# Proteins near TurboID-UPF1 compared with TurboID alone in SMG7-knockout human Flp-In T-REx 293 cells depleted of SMG5

SMG5 and SMG7 form a heterodimer that acts downstream of UPF1 phosphorylation in nonsense-mediated mRNA decay. Contrary to the usual view of two independent, redundant decay branches, removing both shuts the pathway down, including SMG6-mediated endonucleolytic cleavage. An SMG7-knockout clone of HEK293-derived Flp-In T-REx cells was treated with SMG5 siRNA, and FLAG-TurboID-UPF1 or FLAG-TurboID alone was induced with cumate. Proteins biotinylated during a 15-minute pulse were captured on streptavidin.

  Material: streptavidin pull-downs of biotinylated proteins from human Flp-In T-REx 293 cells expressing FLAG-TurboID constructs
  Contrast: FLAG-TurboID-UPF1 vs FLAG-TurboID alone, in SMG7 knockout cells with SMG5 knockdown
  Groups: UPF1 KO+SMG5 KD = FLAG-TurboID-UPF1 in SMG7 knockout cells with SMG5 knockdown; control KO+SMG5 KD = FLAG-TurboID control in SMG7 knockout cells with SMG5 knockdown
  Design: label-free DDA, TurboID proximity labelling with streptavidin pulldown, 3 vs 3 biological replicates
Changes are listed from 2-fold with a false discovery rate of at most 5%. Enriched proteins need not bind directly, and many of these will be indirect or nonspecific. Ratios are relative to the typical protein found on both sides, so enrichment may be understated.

Of 898 proteins compared, 112 were enriched.

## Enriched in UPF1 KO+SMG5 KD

| Symbol | Protein id | Fold change | Replicates agreeing |
| --- | --- | --- | --- |
| UPF1 | Q92900 | 63x | 3/3 |
| PRRC2A | P48634 | 17x | 3/3 |
| STAU1 | O95793 | 13x | 3/3 |
| SMG9 | Q9H0W8 | 7.7x | 3/3 |
| EIF4G3 | O43432 | 6.7x | 3/3 |
| G3BP1 | Q13283 | 4.8x | 3/3 |
| ZCCHC3 | Q9NUD5 | 4.8x | 3/3 |
| AGO2 | Q9UKV8 | 3.8x | 3/3 |
| TNRC6A | Q8NDV7 | 3.3x | 3/3 |
| ATXN2L | Q8WWM7 | 3.3x | 3/3 |
| LUZP1 | Q86V48 | 3.2x | 3/3 |
| NUFIP2 | Q7Z417 | 3.2x | 3/3 |
| PRRC2C | Q9Y520 | 3.2x | 3/3 |
| UBAP2 | Q5T6F2 | 3.1x | 3/3 |
| GIGYF2 | Q6Y7W6 | 3x | 3/3 |
| ATXN2 | Q99700 | 3x | 3/3 |
| UBAP2L | Q14157 | 2.8x | 3/3 |
| ZC3HAV1 | Q7Z2W4 | 2.8x | 3/3 |
| EIF4B | P23588 | 2.8x | 3/3 |
| LARP4B | Q92615 | 2.7x | 3/3 |
| LSM12 | Q3MHD2 | 2.6x | 3/3 |
| CD2AP | Q9Y5K6 | 2.4x | 3/3 |
| LARP1 | Q6PKG0 | 2.3x | 3/3 |
| SERBP1 | Q8NC51 | 2.3x | 3/3 |
| PABPC1/PABPC3 | P11940 | 2.2x | 3/3 |
| DDX3X/DDX3Y | O00571 | 2.2x | 3/3 |
| DNAJB6/DNAJB8 | O75190 | 2.1x | 3/3 |
| HDLBP | Q00341 | 2.1x | 3/3 |
| PEG10 | Q86TG7 | 2.1x | 3/3 |
| LSM14A | Q8ND56 | 2x | 3/3 |
| STRAP | Q9Y3F4 | 2x | 3/3 |

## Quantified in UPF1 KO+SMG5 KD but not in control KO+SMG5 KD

| Gene | Protein id | Replicates detected |
| --- | --- | --- |
| FAM120A | Q9NZB2 | 3/3 |
| UPF2 | Q9HAU5 | 3/3 |
| STAU2 | Q9NUL3 | 3/3 |
| UPF3B | Q9BZI7 | 3/3 |
| AGO1 | Q9UL18 | 3/3 |
| SMG8 | Q8ND04 | 3/3 |
| DNAJC4 | Q9NNZ3 | 3/3 |
| SZRD1 | Q7Z422 | 3/3 |
| CNN2 | Q99439 | 3/3 |
| AP3S1 | Q92572 | 3/3 |
| PDAP1 | Q13442 | 3/3 |
| ABRAXAS2 | Q15018 | 3/3 |
| ARFGAP1 | Q8N6T3 | 3/3 |
| PDLIM5 | Q96HC4 | 3/3 |
| SPATA2 | Q9UM82 | 3/3 |
| XRN1 | Q8IZH2 | 3/3 |
| UFM1 | P61960 | 3/3 |
| FSCN1 | Q16658 | 3/3 |
| EIF3F | O00303 | 3/3 |
| MTDH | Q86UE4 | 3/3 |
| TNRC6B | Q9UPQ9 | 3/3 |
| DDX50 | Q9BQ39 | 3/3 |
| MRPL21 | Q7Z2W9 | 3/3 |
| MINK1 | Q8N4C8 | 3/3 |
| LARP4 | Q71RC2 | 3/3 |
| AKAP8 | O43823 | 3/3 |
| CASC3 | O15234 | 3/3 |
| TRIP4 | Q15650 | 3/3 |
| TOP3B | O95985 | 3/3 |
| RNF214 | Q8ND24 | 3/3 |
| TJP2 | Q9UDY2 | 3/3 |
| WASL | O00401 | 3/3 |
| GARS1 | P41250 | 3/3 |
| DVL2 | O14641 | 3/3 |
| KIF3A | Q9Y496 | 3/3 |
| ZC3H11A | O75152 | 3/3 |
| YTHDF3 | Q7Z739 | 3/3 |
| AFDN | P55196 | 3/3 |
| PRPS2 | P11908 | 3/3 |
| LPP | Q93052 | 3/3 |
| SMG6 | Q86US8 | 3/3 |
| MRPL44 | Q9H9J2 | 3/3 |
| CANX | P27824 | 3/3 |
| TXNRD1 | Q16881 | 3/3 |
| ZFR | Q96KR1 | 3/3 |
| STAT1 | P42224 | 3/3 |
| REPS1 | Q96D71 | 3/3 |
| CAMK2D | Q13557 | 3/3 |
| KIF1B | O60333 | 3/3 |
| HBS1L | Q9Y450 | 3/3 |
| BLTP3A | Q6BDS2 | 3/3 |
| FAM98A | Q8NCA5 | 3/3 |
| ZC3H15 | Q8WU90 | 3/3 |
| KARS1 | Q15046 | 3/3 |
| KIF3B | O15066 | 3/3 |
| SEPTIN2 | Q15019 | 3/3 |
| PSMA7/PSMA8 | O14818 | 3/3 |
| MKRN2 | Q9H000 | 3/3 |
| CAPZA1 | P52907 | 3/3 |
| GRWD1 | Q9BQ67 | 3/3 |
| PAIP1 | Q9H074 | 3/3 |
| SYNJ2 | O15056 | 3/3 |
| CNOT3 | O75175 | 3/3 |
| TTF2 | Q9UNY4 | 3/3 |
| SMG1 | Q96Q15 | 3/3 |
| TNPO3 | Q9Y5L0 | 3/3 |
| TP53BP2 | Q13625 | 3/3 |
| SUMO1 | P63165 | 3/3 |
| TACC3 | Q9Y6A5 | 3/3 |
| TUBG1/TUBG2 | P23258 | 3/3 |
| PPP1R12A | O14974 | 3/3 |
| AP3M1/AP3M2 | Q9Y2T2 | 3/3 |
| RPN2 | P04844 | 3/3 |
| ARHGEF7 | Q14155 | 3/3 |
| DIMT1 | Q9UNQ2 | 3/3 |
| EXOSC2 | Q13868 | 3/3 |
| NXF1 | Q9UBU9 | 3/3 |
| TSTD2 | Q5T7W7 | 3/3 |
| STAM | Q92783 | 3/3 |
| UTP18 | Q9Y5J1 | 3/3 |
| VPS37A | Q8NEZ2 | 3/3 |

When both SMG5 and SMG7 are lacking, UPF1 sits near SMG8, SMG9, UPF2, UPF3B and Staufen 1 and 2. It is also near many translation and RNA granule proteins such as EIF4G3, PRRC2A, G3BP1 and ATXN2. This fits UPF1 accumulating in stalled decay complexes; SMG5 is reduced by siRNA rather than removed.